pzp (Pzp protein) in Xenopus tropicalis

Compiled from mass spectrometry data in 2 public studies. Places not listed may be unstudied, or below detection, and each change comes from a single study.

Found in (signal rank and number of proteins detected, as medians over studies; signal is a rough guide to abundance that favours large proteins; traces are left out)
back skin	rank 84 of 2100 (1 study)
toe tip	rank 520 of 2300 (1 study)
embryo	rank 950 of 1900 (1 study)
toe tip with claw	rank 1200 of 2100 (1 study)

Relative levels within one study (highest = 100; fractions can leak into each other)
back skin 100, toe tip 9, toe tip with claw 2

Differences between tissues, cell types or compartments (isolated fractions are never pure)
Xenopus tropicalis | clawless outer toe tips vs back skin | 8.9x lower (n=3)
Xenopus tropicalis | clawed inner toe tips vs back skin | 49x lower (n=3)